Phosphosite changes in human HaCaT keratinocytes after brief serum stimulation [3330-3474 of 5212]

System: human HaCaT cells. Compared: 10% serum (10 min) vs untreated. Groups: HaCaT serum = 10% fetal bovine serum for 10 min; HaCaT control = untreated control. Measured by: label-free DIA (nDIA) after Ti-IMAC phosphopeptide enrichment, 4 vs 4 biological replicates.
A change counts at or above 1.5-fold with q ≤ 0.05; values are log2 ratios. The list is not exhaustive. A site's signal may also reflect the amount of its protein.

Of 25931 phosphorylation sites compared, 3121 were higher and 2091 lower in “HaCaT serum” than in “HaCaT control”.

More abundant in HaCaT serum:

| Symbol | Site | Protein id | Name | Log2 fold change | Same direction in | q |
| --- | --- | --- | --- | --- | --- | --- |
| LIMD1 | S424 | Q9UGP4 | LIM domain-containing protein 1 | +2.0 | 4/4 | 0.0006 |
| MTUS2 | S1302 | Q5JR59 | Microtubule-associated tumor suppressor candidate 2 | +2.0 | 4/4 | 0.001 |
| ZFC3H1 | S502 | O60293 | Zinc finger C3H1 domain-containing protein | +2.0 | 4/4 | 0.02 |
| ZNF704 | S294 | Q6ZNC4 | Zinc finger protein 704 | +2.0 | 4/4 | 0.02 |
| EPS8L2 | T303 | Q9H6S3 | Epidermal growth factor receptor kinase substrate 8-like protein 2 | +2.0 | 4/4 | 0.0001 |
| PHF8 | S1021 | Q9UPP1 | Histone lysine demethylase PHF8 | +2.0 | 4/4 | 0.0003 |
| C6orf132 | T10 | Q5T0Z8 | Uncharacterized protein C6orf132 | +2.0 | 4/4 | 0.0005 |
| ARHGEF11 | T1462 | O15085 | Rho guanine nucleotide exchange factor 11 | +2.0 | 4/4 | 0.0003 |
| ADPRS | T64 | Q9NX46 | ADP-ribosylhydrolase ARH3 | +2.0 | 4/4 | 0.03 |
| SIPA1L2 | S1461 | Q9P2F8 | Signal-induced proliferation-associated 1-like protein 2 | +2.0 | 4/4 | 0.0003 |
| THRAP3 | S619 | Q9Y2W1 | Thyroid hormone receptor-associated protein 3 | +2.0 | 4/4 | 0.01 |
| CCNB2 | T8 | O95067 | G2/mitotic-specific cyclin-B2 | +2.0 | 4/4 | 0.005 |
| GPRIN1 | S436 | Q7Z2K8 | G protein-regulated inducer of neurite outgrowth 1 | +2.0 | 4/4 | 0.04 |
| CHFR | S205 | Q96EP1 | E3 ubiquitin-protein ligase CHFR | +2.0 | 4/4 | 0.001 |
| PDCD4 | S76 | Q53EL6 | Programmed cell death protein 4 | +2.0 | 4/4 | 0.007 |
| SNX5 | S22 | Q9Y5X3 | Sorting nexin-5 | +2.0 | 4/4 | 0.0009 |
| SVIL | S56 | O95425 | Supervillin | +2.0 | 4/4 | 0.04 |
| ACIN1 | S132 | Q9UKV3 | Apoptotic chromatin condensation inducer in the nucleus | +2.0 | 4/4 | 0.0001 |
| SLC9A1 | S796 | P19634 | Sodium/hydrogen exchanger 1 | +2.0 | 4/4 | 0.0002 |
| RIF1 | S1403 | Q5UIP0 | Telomere-associated protein RIF1 | +2.0 | 4/4 | 0.0002 |
| PPP1R12A | S668 | O14974 | Protein phosphatase 1 regulatory subunit 12A | +2.0 | 4/4 | 0.004 |
| TOR1AIP1 | S207 | Q5JTV8 | Torsin-1A-interacting protein 1 | +2.0 | 4/4 | 0.04 |
| AHNAK | T590 | Q09666 | Neuroblast differentiation-associated protein AHNAK | +2.0 | 4/4 | 0.0004 |
| NCK1 | S85 | P16333 | SH2/SH3 adapter protein NCK1 | +2.0 | 4/4 | 1e-05 |
| PALLD | S893 | Q8WX93 | Palladin | +2.0 | 4/4 | 3e-05 |
| GCC2 | T1500 | Q8IWJ2 | GRIP and coiled-coil domain-containing protein 2 | +2.0 | 4/4 | 0.008 |
| AHNAK | S698 | Q09666 | Neuroblast differentiation-associated protein AHNAK | +2.0 | 4/4 | 0.0002 |
| DCAF1 | S979 | Q9Y4B6 | DDB1- and CUL4-associated factor 1 | +2.0 | 4/4 | 0.007 |
| MLF1 | S34 | P58340 | Myeloid leukemia factor 1 | +2.0 | 4/4 | 0.0002 |
| CTTNBP2NL | S563 | Q9P2B4 | CTTNBP2 N-terminal-like protein | +2.0 | 4/4 | 0.0001 |
| ARHGAP23 | S1412 | Q9P227 | Rho GTPase-activating protein 23 | +1.9 | 4/4 | 0.04 |
| TRIO | S2477 | O75962 | Triple functional domain protein | +1.9 | 4/4 | 0.001 |
| PPP2R5D | S573 | Q14738 | Serine/threonine-protein phosphatase 2A 56 kDa regulatory subunit delta isoform | +1.9 | 4/4 | 8e-05 |
| FLNA | T2336 | P21333 | Filamin-A | +1.9 | 4/4 | 0.001 |
| PLEKHA5 | S937 | Q9HAU0 | Pleckstrin homology domain-containing family A member 5 | +1.9 | 4/4 | 0.005 |
| KIFC1 | S26 | Q9BW19 | Kinesin-like protein KIFC1 | +1.9 | 4/4 | 0.02 |
| LIMA1 | S507 | Q9UHB6 | LIM domain and actin-binding protein 1 | +1.9 | 4/4 | 0.0003 |
| PPP1R13L | S152 | Q8WUF5 | RelA-associated inhibitor | +1.9 | 4/4 | 0.0006 |
| KMT2A | S1685 | Q03164 | Histone-lysine N-methyltransferase 2A | +1.9 | 4/4 | 0.03 |
| AHNAK | T551 | Q09666 | Neuroblast differentiation-associated protein AHNAK | +1.9 | 4/4 | 5e-05 |
| COG3 | S663 | Q96JB2 | Conserved oligomeric Golgi complex subunit 3 | +1.9 | 4/4 | 0.01 |
| DFFA | S28 | O00273 | DNA fragmentation factor subunit alpha | +1.9 | 4/4 | 0.02 |
| ARHGAP29 | S913 | Q52LW3 | Rho GTPase-activating protein 29 | +1.9 | 4/4 | 5e-05 |
| SH2D4A | S315 | Q9H788 | SH2 domain-containing protein 4A | +1.9 | 4/4 | 9e-06 |
| PHIP | S1315 | Q8WWQ0 | PH-interacting protein | +1.9 | 4/4 | 0.0007 |
| CAST | S297 | P20810 | Calpastatin | +1.9 | 4/4 | 6e-05 |
| USP36 | S713 | Q9P275 | Ubiquitin carboxyl-terminal hydrolase 36 | +1.9 | 4/4 | 0.01 |
| CYBA | S168 | P13498 | Cytochrome b-245 light chain | +1.9 | 4/4 | 0.03 |
| MARK3 | S391 | P27448 | MAP/microtubule affinity-regulating kinase 3 | +1.9 | 4/4 | 0.007 |
| HARS1 | S27 | P12081 | Histidine--tRNA ligase, cytoplasmic | +1.9 | 4/4 | 0.0002 |
| CELSR1 | S2764 | Q9NYQ6 | Cadherin EGF LAG seven-pass G-type receptor 1 | +1.9 | 4/4 | 0.0006 |
| LIN9 | S309 | Q5TKA1 | Protein lin-9 homolog | +1.9 | 4/4 | 0.0003 |
| PLPP3 | S297 | O14495 | Phospholipid phosphatase 3 | +1.9 | 4/4 | 0.009 |
| DUOX1 | T785 | Q9NRD9 | Dual oxidase 1 | +1.9 | 4/4 | 0.02 |
| PTK6 | Y447 | Q13882 | Protein-tyrosine kinase 6 | +1.9 | 4/4 | 0.02 |
| TNIK | S570 | Q9UKE5 | TRAF2 and NCK-interacting protein kinase | +1.9 | 4/4 | 0.0001 |
| SENP6 | S221 | Q9GZR1 | Sentrin-specific protease 6 | +1.9 | 4/4 | 0.02 |
| DAPK2 | S299 | Q9UIK4 | Death-associated protein kinase 2 | +1.9 | 4/4 | 0.0007 |
| JADE2 | S9 | Q9NQC1 | E3 ubiquitin-protein ligase Jade-2 | +1.9 | 4/4 | 0.0005 |
| NET1 | S539 | Q7Z628 | Neuroepithelial cell-transforming gene 1 protein | +1.9 | 4/4 | 0.0002 |
| LAD1 | S347 | O00515 | Ladinin-1 | +1.9 | 4/4 | 0.0003 |
| FGD1 | S135 | P98174 | FYVE, RhoGEF and PH domain-containing protein 1 | +1.9 | 4/4 | 0.009 |
| PUF60 | T314 | Q9UHX1 | Poly(U)-binding-splicing factor PUF60 | +1.9 | 4/4 | 0.0007 |
| ERF | T526 | P50548 | ETS domain-containing transcription factor ERF | +1.9 | 4/4 | 2e-05 |
| HSP90B2P | S158 | Q58FF3 | Putative endoplasmin-like protein | +1.9 | 4/4 | 0.02 |
| AHNAK | S4850 | Q09666 | Neuroblast differentiation-associated protein AHNAK | +1.9 | 4/4 | 2e-05 |
| DOP1A | S1266 | Q5JWR5 | Protein DOP1A | +1.9 | 4/4 | 0.001 |
| NHSL1 | S1089 | Q5SYE7 | NHS-like protein 1 | +1.9 | 4/4 | 9e-05 |
| HERC1 | S1541 | Q15751 | Probable E3 ubiquitin-protein ligase HERC1 | +1.9 | 4/4 | 0.01 |
| TOM1L2 | S423 | Q6ZVM7 | TOM1-like protein 2 | +1.9 | 4/4 | 4e-05 |
| COBLL1 | T1056 | Q53SF7 | Cordon-bleu protein-like 1 | +1.9 | 4/4 | 0.0002 |
| PITPNM3 | S946 | Q9BZ71 | Membrane-associated phosphatidylinositol transfer protein 3 | +1.9 | 4/4 | 0.03 |

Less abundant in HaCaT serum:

| Symbol | Residue | Protein id | Protein | Log2 fold change | Same direction in | q |
| --- | --- | --- | --- | --- | --- | --- |
| KRT5 | S5 | P13647 | Keratin, type II cytoskeletal 5 | -1.0 | 4/4 | 0.01 |
| FAM83H | S523 | Q6ZRV2 | Protein FAM83H | -1.0 | 4/4 | 3e-05 |
| LMO7 | S988 | Q8WWI1 | LIM domain only protein 7 | -1.0 | 4/4 | 0.008 |
| SETD5 | S1198 | Q9C0A6 | Histone-lysine N-methyltransferase SETD5 | -1.0 | 4/4 | 0.03 |
| PACS2 | S331 | Q86VP3 | Phosphofurin acidic cluster sorting protein 2 | -1.0 | 4/4 | 0.004 |
| CARD11 | S466 | Q9BXL7 | Caspase recruitment domain-containing protein 11 | -1.0 | 4/4 | 0.002 |
| AMOT | S823 | Q4VCS5 | Angiomotin | -1.0 | 4/4 | 0.0003 |
| BRCA2 | S492 | P51587 | Breast cancer type 2 susceptibility protein | -1.0 | 4/4 | 0.009 |
| CSPP1 | S920 | Q1MSJ5 | Centrosome and spindle pole-associated protein 1 | -1.0 | 4/4 | 0.0008 |
| ANLN | S225 | Q9NQW6 | Anillin | -1.0 | 4/4 | 0.02 |
| PHC3 | S263 | Q8NDX5 | Polyhomeotic-like protein 3 | -1.0 | 4/4 | 0.007 |
| LARP4 | S647 | Q71RC2 | La-related protein 4 | -1.0 | 4/4 | 0.02 |
| SRRM2 | S783 | Q9UQ35 | Serine/arginine repetitive matrix protein 2 | -1.0 | 4/4 | 0.0002 |
| KIAA1217 | S357 | Q5T5P2 | Sickle tail protein homolog | -1.0 | 4/4 | 0.01 |
| COL17A1 | S180 | Q9UMD9 | Collagen alpha-1(XVII) chain | -1.0 | 4/4 | 0.01 |
| PKP4 | Y1168 | Q99569 | Plakophilin-4 | -1.0 | 4/4 | 0.005 |
| AHNAK | S5851 | Q09666 | Neuroblast differentiation-associated protein AHNAK | -1.0 | 4/4 | 0.007 |
| PLEKHG3 | S1000 | A1L390 | Pleckstrin homology domain-containing family G member 3 | -1.0 | 4/4 | 0.01 |
| EPB41L2 | S683 | O43491 | Band 4.1-like protein 2 | -1.0 | 4/4 | 9e-05 |
| SLC16A3 | S436 | O15427 | Monocarboxylate transporter 4 | -1.0 | 4/4 | 0.03 |
| AFDN | S1275 | P55196 | Afadin | -1.0 | 4/4 | 0.04 |
| C6orf132 | S1160 | Q5T0Z8 | Uncharacterized protein C6orf132 | -1.0 | 4/4 | 0.04 |
| MEF2D | S231 | Q14814 | Myocyte-specific enhancer factor 2D | -1.0 | 4/4 | 0.05 |
| DSC2 | S868 | Q02487 | Desmocollin-2 | -1.0 | 4/4 | 0.04 |
| PROSER2 | S400 | Q86WR7 | Proline and serine-rich protein 2 | -1.0 | 4/4 | 0.007 |
| SYNPO | S819 | Q8N3V7 | Synaptopodin | -1.0 | 4/4 | 0.05 |
| AXIN1 | S486 | O15169 | Axin-1 | -1.0 | 4/4 | 0.05 |
| FGD1 | S235 | P98174 | FYVE, RhoGEF and PH domain-containing protein 1 | -0.9 | 4/4 | 0.01 |
| CPEB2 | S89 | Q7Z5Q1 | Cytoplasmic polyadenylation element-binding protein 2 | -0.9 | 4/4 | 0.03 |
| RBM34 | S28 | P42696 | RNA-binding protein 34 | -0.9 | 4/4 | 0.03 |
| AHNAK | S4715 | Q09666 | Neuroblast differentiation-associated protein AHNAK | -0.9 | 4/4 | 0.03 |
| ITPRID2 | S330 | P28290 | Protein ITPRID2 | -0.9 | 4/4 | 0.04 |
| PCDH1 | S949 | Q08174 | Protocadherin-1 | -0.9 | 4/4 | 0.0006 |
| NAV1 | S1265 | Q8NEY1 | Neuron navigator 1 | -0.9 | 4/4 | 0.02 |
| OFD1 | S669 | O75665 | Centriole and centriolar satellite protein OFD1 | -0.9 | 4/4 | 0.03 |
| OFD1 | S663 | O75665 | Centriole and centriolar satellite protein OFD1 | -0.9 | 4/4 | 0.03 |
| CDC20 | T106 | Q12834 | Cell division cycle protein 20 homolog | -0.9 | 4/4 | 0.04 |
| HIVEP1 | S2599 | P15822 | Zinc finger protein 40 | -0.9 | 4/4 | 0.0008 |
| NECTIN2 | S433 | Q92692 | Nectin-2 | -0.9 | 4/4 | 0.006 |
| GPRC5C | S383 | Q9NQ84 | G-protein coupled receptor family C group 5 member C | -0.9 | 4/4 | 0.02 |
| USP6NL | S642 | Q92738 | USP6 N-terminal-like protein | -0.9 | 4/4 | 0.002 |
| USP1 | S327 | O94782 | Ubiquitin carboxyl-terminal hydrolase 1 | -0.9 | 4/4 | 0.009 |
| KIF21A | S1239 | Q7Z4S6 | Kinesin-like protein KIF21A | -0.9 | 4/4 | 7e-05 |
| CAMSAP3 | S1074 | Q9P1Y5 | Calmodulin-regulated spectrin-associated protein 3 | -0.9 | 4/4 | 0.02 |
| RBM14 | S520 | Q96PK6 | RNA-binding protein 14 | -0.9 | 4/4 | 0.008 |
| EIF2S2 | S67 | P20042 | Eukaryotic translation initiation factor 2 subunit 2 | -0.9 | 4/4 | 0.05 |
| TBC1D10B | S22 | Q4KMP7 | TBC1 domain family member 10B | -0.9 | 4/4 | 0.03 |
| TMF1 | S112 | P82094 | TATA element modulatory factor | -0.9 | 4/4 | 0.04 |
| RREB1 | S1167 | Q92766 | Ras-responsive element-binding protein 1 | -0.9 | 4/4 | 0.01 |
| BAZ1A | S1353 | Q9NRL2 | Bromodomain adjacent to zinc finger domain protein 1A | -0.9 | 4/4 | 0.01 |
| ZNF318 | T161 | Q5VUA4 | Zinc finger protein 318 | -0.9 | 4/4 | 0.03 |
| DLG5 | S1000 | Q8TDM6 | Disks large homolog 5 | -0.9 | 4/4 | 0.0006 |
| TSC22D4 | T211 | Q9Y3Q8 | TSC22 domain family protein 4 | -0.9 | 4/4 | 0.009 |
| CREBZF | S50 | Q9NS37 | CREB/ATF bZIP transcription factor | -0.9 | 4/4 | 0.03 |
| HECTD1 | S1533 | Q9ULT8 | E3 ubiquitin-protein ligase HECTD1 | -0.9 | 4/4 | 0.0003 |
| ARHGAP21 | S1099 | Q5T5U3 | Rho GTPase-activating protein 21 | -0.9 | 4/4 | 0.008 |
| BAIAP2L1 | S261 | Q9UHR4 | BAR/IMD domain-containing adapter protein 2-like 1 | -0.9 | 4/4 | 0.03 |
| BAIAP2L1 | T257 | Q9UHR4 | BAR/IMD domain-containing adapter protein 2-like 1 | -0.9 | 4/4 | 0.03 |
| ZC3H11A | T321 | O75152 | Zinc finger CCCH domain-containing protein 11A | -0.9 | 4/4 | 0.03 |
| ARHGAP17 | S625 | Q68EM7 | Rho GTPase-activating protein 17 | -0.9 | 4/4 | 0.0005 |
| KCTD3 | S711 | Q9Y597 | BTB/POZ domain-containing protein KCTD3 | -0.9 | 4/4 | 0.02 |
| AHNAK2 | S2666 | Q8IVF2 | Protein AHNAK2 | -0.9 | 4/4 | 0.03 |
| EIF4ENIF1 | T455 | Q9NRA8 | Eukaryotic translation initiation factor 4E transporter | -0.9 | 4/4 | 0.02 |
| RANBP2 | T2613 | P49792 | E3 SUMO-protein ligase RanBP2 | -0.9 | 4/4 | 0.008 |
| ABCC4 | S668 | O15439 | ATP-binding cassette sub-family C member 4 | -0.9 | 4/4 | 0.02 |
| UNC45A | T8 | Q9H3U1 | Protein unc-45 homolog A | -0.9 | 4/4 | 0.04 |
| ARHGEF37 | S251 | A1IGU5 | Rho guanine nucleotide exchange factor 37 | -0.9 | 4/4 | 0.04 |
| DENND1A | T707 | Q8TEH3 | DENN domain-containing protein 1A | -0.9 | 4/4 | 0.002 |
| SNTA1 | S189 | Q13424 | Alpha-1-syntrophin | -0.9 | 4/4 | 0.006 |
| DVL1 | S51 | O14640 | Segment polarity protein dishevelled homolog DVL-1 | -0.9 | 4/4 | 0.04 |
| E2F7 | S95 | Q96AV8 | Transcription factor E2F7 | -0.9 | 4/4 | 0.02 |
| BRCA1 | S1613 | P38398 | Breast cancer type 1 susceptibility protein | -0.9 | 4/4 | 0.01 |
| SSH2 | T795 | Q76I76 | Protein phosphatase Slingshot homolog 2 | -0.9 | 4/4 | 0.009 |